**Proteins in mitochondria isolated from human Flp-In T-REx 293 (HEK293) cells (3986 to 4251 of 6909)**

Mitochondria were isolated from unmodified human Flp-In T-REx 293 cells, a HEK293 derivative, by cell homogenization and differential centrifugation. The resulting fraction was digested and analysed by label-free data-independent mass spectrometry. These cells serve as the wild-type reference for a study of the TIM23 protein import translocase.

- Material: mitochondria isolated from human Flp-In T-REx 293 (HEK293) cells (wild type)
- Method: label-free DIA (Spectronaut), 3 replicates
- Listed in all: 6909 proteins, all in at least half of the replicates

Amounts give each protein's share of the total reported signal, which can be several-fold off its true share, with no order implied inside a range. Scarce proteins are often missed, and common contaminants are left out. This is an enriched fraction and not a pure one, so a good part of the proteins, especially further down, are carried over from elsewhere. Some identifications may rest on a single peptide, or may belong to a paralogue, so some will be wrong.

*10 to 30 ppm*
Symbol	Accession	Protein name
AASDHPPT	Q9NRN7	L-aminoadipate-semialdehyde dehydrogenase-phosphopantetheinyl transferase
ABCC5	O15440	ATP-binding cassette sub-family C member 5
ACTMAP	Q5BKX5	Actin maturation protease
ACTR1B	P42025	Beta-centractin
ADCY3	O60266	Adenylate cyclase type 3
ADK	P55263	Adenosine kinase
AFF4	Q9UHB7	AF4/FMR2 family member 4
AKT1S1	Q96B36	Proline-rich AKT1 substrate 1
ALAS1	P13196	5-aminolevulinate synthase, non-specific, mitochondrial
AMACR	Q9UHK6	Alpha-methylacyl-CoA racemase
ANKRD17	O75179	Ankyrin repeat domain-containing protein 17
APBA3	O96018	Amyloid-beta A4 precursor protein-binding family A member 3
ARHGEF1	Q92888	Rho guanine nucleotide exchange factor 1
ATL1	Q8WXF7	Atlastin-1
ATP23	Q9Y6H3	Mitochondrial inner membrane protease ATP23 homolog
ATP7A	Q04656	Copper-transporting ATPase 1
ATP9A	O75110	Probable phospholipid-transporting ATPase IIA
B9D2	Q9BPU9	B9 domain-containing protein 2
BAZ1B	Q9UIG0	Tyrosine-protein kinase BAZ1B
BCL2L11	O43521	Bcl-2-like protein 11
BIN3	Q9NQY0	Bridging integrator 3
C17orf75	Q9HAS0	Protein Njmu-R1
C2orf69	Q8N8R5	Mitochondrial protein C2orf69
CAMSAP1	Q5T5Y3	Calmodulin-regulated spectrin-associated protein 1
CAPN1	P07384	Calpain-1 catalytic subunit
CBY1	Q9Y3M2	Protein chibby homolog 1
CCDC126	Q96EE4	Coiled-coil domain-containing protein 126
CCDC50	Q8IVM0	Coiled-coil domain-containing protein 50
CCNK	O75909	Cyclin-K
CDC40	O60508	Pre-mRNA-processing factor 17
CDK18	Q07002	Cyclin-dependent kinase 18
CES3	Q6UWW8	Carboxylesterase 3
CHIC2	Q9UKJ5	Cysteine-rich hydrophobic domain-containing protein 2
CHSY1	Q86X52	Chondroitin sulfate synthase 1
CIAO1	O76071	Probable cytosolic iron-sulfur protein assembly protein CIAO1
CIAO2B	Q9Y3D0	Cytosolic iron-sulfur assembly component 2B
CIB1	Q99828	Calcium and integrin-binding protein 1
CIT	O14578	Citron Rho-interacting kinase
CKAP2	Q8WWK9	Cytoskeleton-associated protein 2
CLMN	Q96JQ2	Calmin
CNOT7	Q9UIV1	CCR4-NOT transcription complex subunit 7
COG6	Q9Y2V7	Conserved oligomeric Golgi complex subunit 6
COL6A2	P12110	Collagen alpha-2(VI) chain
COLGALT2	Q8IYK4	Procollagen galactosyltransferase 2
COMMD4	Q9H0A8	COMM domain-containing protein 4
COPS3	Q9UNS2	COP9 signalosome complex subunit 3
CPS1	P31327	Carbamoyl-phosphate synthase [ammonia], mitochondrial
CPT1A	P50416	Carnitine O-palmitoyltransferase 1, liver isoform
CRNKL1	Q9BZJ0	Crooked neck-like protein 1
CSNK1G2	P78368	Casein kinase I isoform gamma-2
CSPG5	O95196	Chondroitin sulfate proteoglycan 5
CSRP1	P21291	Cysteine and glycine-rich protein 1
CSTF1	Q05048	Cleavage stimulation factor subunit 1
CTH	P32929	Cystathionine gamma-lyase
CUL2	Q13617	Cullin-2
CYB5D2	Q8WUJ1	Neuferricin
DHFR	P00374	Dihydrofolate reductase
DNAJC2	Q99543	DnaJ homolog subfamily C member 2
DOCK6	Q96HP0	Dedicator of cytokinesis protein 6
DOLK	Q9UPQ8	Dolichol kinase
EFCAB14	O75071	EF-hand calcium-binding domain-containing protein 14
EIF2B2	P49770	Translation initiation factor eIF2B subunit beta
EIF2B3	Q9NR50	Translation initiation factor eIF2B subunit gamma
EIF2B4	Q9UI10	Translation initiation factor eIF2B subunit delta
EIF2B5	Q13144	Translation initiation factor eIF2B subunit epsilon
ENTR1	Q96C92	Endosome-associated-trafficking regulator 1
EPHA4	P54764	Ephrin type-A receptor 4
EPHB2	P29323	Ephrin type-B receptor 2
EXOSC4	Q9NPD3	Exosome complex component RRP41
EXOSC8	Q96B26	Exosome complex component RRP43
EXTL2	Q9UBQ6	Exostosin-like 2
FASTKD1	Q53R41	FAST kinase domain-containing protein 1, mitochondrial
FBXL4	Q9UKA2	F-box/LRR-repeat protein 4
FLYWCH2	Q96CP2	FLYWCH family member 2
FMN2	Q9NZ56	Formin-2
FMNL3	Q8IVF7	Formin-like protein 3
FOXO3	O43524	Forkhead box protein O3
FTSJ3	Q8IY81	pre-rRNA 2'-O-ribose RNA methyltransferase FTSJ3
FURIN	P09958	Furin
FUT11	Q495W5	GDP-fucose protein O-fucosyltransferase 4
GALNT16	Q8N428	Polypeptide N-acetylgalactosaminyltransferase 16
GAPVD1	Q14C86	GTPase-activating protein and VPS9 domain-containing protein 1
GAS6	Q14393	Growth arrest-specific protein 6
GLUL	P15104	Glutamine synthetase
GLYR1	Q49A26	Cytokine-like nuclear factor N-PAC
GMDS	O60547	GDP-mannose 4,6 dehydratase
GMEB1	Q9Y692	Glucocorticoid modulatory element-binding protein 1
GOLGA2	Q08379	Golgin subfamily A member 2
GPKOW	Q92917	G-patch domain and KOW motifs-containing protein
GPRC5A	Q8NFJ5	Retinoic acid-induced protein 3
GSTM3	P21266	Glutathione S-transferase Mu 3
HABP4	Q5JVS0	Intracellular hyaluronan-binding protein 4
HAUS5	O94927	HAUS augmin-like complex subunit 5
HCFC1	P51610	Host cell factor 1
HLA-DQB1	P01920	HLA class II histocompatibility antigen, DQ beta 1 chain
HLA-F	P30511	HLA class I histocompatibility antigen, alpha chain F
HMGN5	P82970	High mobility group nucleosome-binding domain-containing protein 5
HMOX1	P09601	Heme oxygenase 1
HNRNPH2	P55795	Heterogeneous nuclear ribonucleoprotein H2
HOMER2	Q9NSB8	Homer protein homolog 2
HOXC9	P31274	Homeobox protein Hox-C9
HSPG2	P98160	Basement membrane-specific heparan sulfate proteoglycan core protein
HTATSF1	O43719	17S U2 SnRNP complex component HTATSF1
IMPA1	P29218	Inositol monophosphatase 1
ITGA7	Q13683	Integrin alpha-7
ITGB5	P18084	Integrin beta-5
ITPK1	Q13572	Inositol-tetrakisphosphate 1-kinase
KATNA1	O75449	Katanin p60 ATPase-containing subunit A1
KCTD10	Q9H3F6	BTB/POZ domain-containing adapter for CUL3-mediated RhoA degradation protein 3
KIF22	Q14807	Kinesin-like protein KIF22
KIF2C	Q99661	Kinesin-like protein KIF2C
KIFBP	Q96EK5	KIF-binding protein
KPNA4	O00629	Importin subunit alpha-3
LGALS8	O00214	Galectin-8
LRP8	Q14114	Low-density lipoprotein receptor-related protein 8
LRRC8D	Q7L1W4	Volume-regulated anion channel subunit LRRC8D
MARK2	Q7KZI7	Serine/threonine-protein kinase MARK2
MBD3	O95983	Methyl-CpG-binding domain protein 3
MCL1	Q07820	Induced myeloid leukemia cell differentiation protein Mcl-1
MDN1	Q9NU22	Midasin
MFSD6	Q6ZSS7	Major facilitator superfamily domain-containing protein 6
MGMT	P16455	Methylated-DNA--protein-cysteine methyltransferase
MOCS1	Q9NZB8	Molybdenum cofactor biosynthesis protein 1
MPDZ	O75970	Multiple PDZ domain protein
MPG	P29372	DNA-3-methyladenine glycosylase
MPHOSPH6	Q99547	M-phase phosphoprotein 6
MTAP	Q13126	S-methyl-5'-thioadenosine phosphorylase
MTERF1	Q99551	Transcription termination factor 1, mitochondrial
MTFMT	Q96DP5	Methionyl-tRNA formyltransferase, mitochondrial
MTMR2	Q13614	Phosphatidylinositol-3,5-bisphosphate 3-phosphatase MTMR2
MTOR	P42345	Serine/threonine-protein kinase mTOR
MYEF2	Q9P2K5	Myelin expression factor 2
NAT10	Q9H0A0	RNA cytidine acetyltransferase
NCK2	O43639	Cytoplasmic protein NCK2
NDE1	Q9NXR1	Nuclear distribution protein nudE homolog 1
NEK9	Q8TD19	Serine/threonine-protein kinase Nek9
NIBAN1	Q9BZQ8	Protein Niban 1
NKAP	Q8N5F7	NF-kappa-B-activating protein
NOTCH1	P46531	Neurogenic locus notch homolog protein 1
NRF1	Q16656	Nuclear respiratory factor 1
NT5C3B	Q969T7	7-methylguanosine phosphate-specific 5'-nucleotidase
NUDT6	P53370	Nucleoside diphosphate-linked moiety X motif 6
NUMA1	Q14980	Nuclear mitotic apparatus protein 1
OMA1	Q96E52	Metalloendopeptidase OMA1, mitochondrial
ORAI1	Q96D31	Calcium release-activated calcium channel protein 1
OSTF1	Q92882	Osteoclast-stimulating factor 1
PALD1	Q9ULE6	Paladin
PALM3	A6NDB9	Paralemmin-3
PANK2	Q9BZ23	Pantothenate kinase 2, mitochondrial
PARS2	Q7L3T8	Probable proline--tRNA ligase, mitochondrial
PBDC1	Q9BVG4	Protein PBDC1
PELP1	Q8IZL8	Proline-, glutamic acid- and leucine-rich protein 1
PEPD	P12955	Xaa-Pro dipeptidase
PEX16	Q9Y5Y5	Peroxisomal membrane protein PEX16
PI4K2B	Q8TCG2	Phosphatidylinositol 4-kinase type 2-beta
PIGO	Q8TEQ8	GPI ethanolamine phosphate transferase 3, catalytic subunit
PITPNA	Q00169	Phosphatidylinositol transfer protein alpha isoform
PLEKHA1	Q9HB21	Pleckstrin homology domain-containing family A member 1
PLEKHA5	Q9HAU0	Pleckstrin homology domain-containing family A member 5
PLS1	Q14651	Plastin-1
PNPLA6	Q8IY17	Patatin-like phospholipase domain-containing protein 6
POFUT2	Q9Y2G5	GDP-fucose protein O-fucosyltransferase 2
POLR2J/POLR2J2/POLR2J3	P52435	DNA-directed RNA polymerase II subunit RPB11-a
PPFIA1	Q13136	Liprin-alpha-1
PPP3CC	P48454	Serine/threonine-protein phosphatase 2B catalytic subunit gamma isoform
PRKCH	P24723	Protein kinase C eta type
PRMT3	O60678	Protein arginine N-methyltransferase 3
PRPF3	O43395	U4/U6 small nuclear ribonucleoprotein Prp3
PRPF4	O43172	U4/U6 small nuclear ribonucleoprotein Prp4
PSMB3	P49720	Proteasome subunit beta type-3
PSMD10	O75832	26S proteasome non-ATPase regulatory subunit 10
PSMD12	O00232	26S proteasome non-ATPase regulatory subunit 12
PSMD14	O00487	26S proteasome non-ATPase regulatory subunit 14
PSMD7	P51665	26S proteasome non-ATPase regulatory subunit 7
PSTPIP2	Q9H939	Proline-serine-threonine phosphatase-interacting protein 2
PTPN12	Q05209	Tyrosine-protein phosphatase non-receptor type 12
PTPN18	Q99952	Tyrosine-protein phosphatase non-receptor type 18
PTPN23	Q9H3S7	Tyrosine-protein phosphatase non-receptor type 23
PTRH1	Q86Y79	Peptidyl-tRNA hydrolase
PUM2	Q8TB72	Pumilio homolog 2
PXDC1	Q5TGL8	PX domain-containing protein 1
RAB11FIP5	Q9BXF6	Rab11 family-interacting protein 5
RAB39B	Q96DA2	Ras-related protein Rab-39B
RASA3	Q14644	Ras GTPase-activating protein 3
RBM10	P98175	RNA-binding protein 10
RBM12B	Q8IXT5	RNA-binding protein 12B
RBM26	Q5T8P6	RNA-binding protein 26
RHOU	Q7L0Q8	Rho-related GTP-binding protein RhoU
RNASEH2C	Q8TDP1	Ribonuclease H2 subunit C
RNF149	Q8NC42	E3 ubiquitin-protein ligase RNF149
RO60	P10155	RNA-binding protein RO60
RPA1	P27694	Replication protein A 70 kDa DNA-binding subunit
RPL7L1	Q6DKI1	Ribosomal protein uL30-like
RPP25L	Q8N5L8	Ribonuclease P protein subunit p25-like protein
RPRD1B	Q9NQG5	Regulation of nuclear pre-mRNA domain-containing protein 1B
RPS19BP1	Q86WX3	Active regulator of SIRT1
RPTOR	Q8N122	Regulatory-associated protein of mTOR
RTKN	Q9BST9	Rhotekin
SAMD4B	Q5PRF9	Protein Smaug homolog 2
SAR1B	Q9Y6B6	Small COPII coat GTPase SAR1B
SATB2	Q9UPW6	DNA-binding protein SATB2
SELENOO	Q9BVL4	Protein adenylyltransferase SelO, mitochondrial
SELENOT	P62341	Thioredoxin reductase-like selenoprotein T
SERPINB6	P35237	Serpin B6
SIRT2	Q8IXJ6	NAD-dependent protein deacetylase sirtuin-2
SKIC3	Q6PGP7	Superkiller complex protein 3
SLC12A4	Q9UP95	Solute carrier family 12 member 4
SLC1A1	P43005	Excitatory amino acid transporter 3
SLC22A5	O76082	Organic cation/carnitine transporter 2
SLC25A14	O95258	Brain mitochondrial carrier protein 1
SLC2A13	Q96QE2	Proton myo-inositol cotransporter
SLC35E2B	P0CK96	Solute carrier family 35 member E2B
SLC6A11	P48066	Sodium- and chloride-dependent GABA transporter 3
SLC9A1	P19634	Sodium/hydrogen exchanger 1
SLC9A7	Q96T83	Sodium/hydrogen exchanger 7
SNAP25	P60880	Synaptosomal-associated protein 25
SNX11	Q9Y5W9	Sorting nexin-11
SNX4	O95219	Sorting nexin-4
SPC25	Q9HBM1	Kinetochore protein Spc25
SPG21	Q9NZD8	Maspardin
SPPL3	Q8TCT6	Signal peptide peptidase-like 3
ST3GAL4	Q11206	CMP-N-acetylneuraminate-beta-galactosamide-alpha-2,3-sialyltransferase 4
STAU2	Q9NUL3	Double-stranded RNA-binding protein Staufen homolog 2
STK25	O00506	Serine/threonine-protein kinase 25
STS	P08842	Steryl-sulfatase
STXBP4	Q6ZWJ1	Syntaxin-binding protein 4
TAB1	Q15750	TGF-beta-activated kinase 1 and MAP3K7-binding protein 1
TANGO6	Q9C0B7	Transport and Golgi organization protein 6 homolog
TAOK2	Q9UL54	Serine/threonine-protein kinase TAO2
TBC1D15	Q8TC07	TBC1 domain family member 15
TBC1D20	Q96BZ9	TBC1 domain family member 20
TGOLN2	O43493	Trans-Golgi network integral membrane protein 2
THOC6	Q86W42	THO complex subunit 6
TJAP1	Q5JTD0	Tight junction-associated protein 1
TM2D3	Q9BRN9	TM2 domain-containing protein 3
TMEM147	Q9BVK8	BOS complex subunit TMEM147
TMEM94	Q12767	Transmembrane protein 94
TNFRSF10D	Q9UBN6	Tumor necrosis factor receptor superfamily member 10D
TRAPPC1	Q9Y5R8	Trafficking protein particle complex subunit 1
TRIM27	P14373	Zinc finger protein RFP
TTMP	Q5BVD1	TPA-induced transmembrane protein
TUB	P50607	Tubby protein homolog
TUBGCP3	Q96CW5	Gamma-tubulin complex component 3
UBFD1	O14562	Ubiquitin domain-containing protein UBFD1
UBL3	O95164	Ubiquitin-like protein 3
UBLCP1	Q8WVY7	Ubiquitin-like domain-containing CTD phosphatase 1
UBXN6	Q9BZV1	UBX domain-containing protein 6
UNC93B1	Q9H1C4	Protein unc-93 homolog B1
USP20	Q9Y2K6	Ubiquitin carboxyl-terminal hydrolase 20
USP7	Q93009	Ubiquitin carboxyl-terminal hydrolase 7
UTP14A	Q9BVJ6	U3 small nucleolar RNA-associated protein 14 homolog A
VPS37C	A5D8V6	Vacuolar protein sorting-associated protein 37C
WBP11	Q9Y2W2	WW domain-binding protein 11
WDR26	Q9H7D7	WD repeat-containing protein 26
WDR46	O15213	WD repeat-containing protein 46
WDR48	Q8TAF3	WD repeat-containing protein 48
WWOX	Q9NZC7	WW domain-containing oxidoreductase
XYLT2	Q9H1B5	Xylosyltransferase 2
YJU2	Q9BW85	Splicing factor YJU2
ZC3H14	Q6PJT7	Zinc finger CCCH domain-containing protein 14
ZDHHC16	Q969W1	Palmitoyltransferase ZDHHC16
ZDHHC3	Q9NYG2	Palmitoyltransferase ZDHHC3
ZFYVE27	Q5T4F4	Protrudin
ZNF703	Q9H7S9	Zinc finger protein 703
ZNF711	Q9Y462	Zinc finger protein 711
ZRANB2	O95218	Zinc finger Ran-binding domain-containing protein 2